## EML1 – echinoderm microtubule associated protein like 1, Equus caballus [ENSECAP00000017613]

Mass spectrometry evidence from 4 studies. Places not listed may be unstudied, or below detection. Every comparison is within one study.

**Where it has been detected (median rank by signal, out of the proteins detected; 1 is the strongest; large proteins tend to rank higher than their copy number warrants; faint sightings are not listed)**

right ventricle; no. 1300 of 4600 (1 study)
left atrium; no. 1400 of 3100 (3 studies, 1200 to 1900)
left ventricle; no. 1500 of 3600 (2 studies, 1300 to 1700)
right atrium; no. 1600 of 3900 (2 studies, 1400 to 1900)
common digital extensor tendon; no. 2100 of 3800 (1 study)
deep digital flexor tendon; no. 2500 of 3900 (1 study)
superficial digital flexor tendon; no. 2700 of 4600 (1 study)